Homo sapiens AMICA1 – Junctional adhesion molecule-like

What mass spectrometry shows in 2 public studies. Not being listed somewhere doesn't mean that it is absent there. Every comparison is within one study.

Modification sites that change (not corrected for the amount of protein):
- S265 and/or S269 and/or T270 phosphorylation (E9PKK2): 4 days vs 0 min of differentiation — human pluripotent stem cells differentiating into cerebral organoids — 1.5-fold higher (n=4)
- S265 and/or S269 and/or T270 phosphorylation (E9PKK2): 8 days vs 0 min of differentiation — human pluripotent stem cells differentiating into cerebral organoids — 2.2-fold higher (n=4)
- S269 and/or T270 phosphorylation (E9PKK2): vvDD-IL2 vaccinia virus infection vs mock — human PANC-1 pancreatic carcinoma cells — 1.9-fold lower (n=4)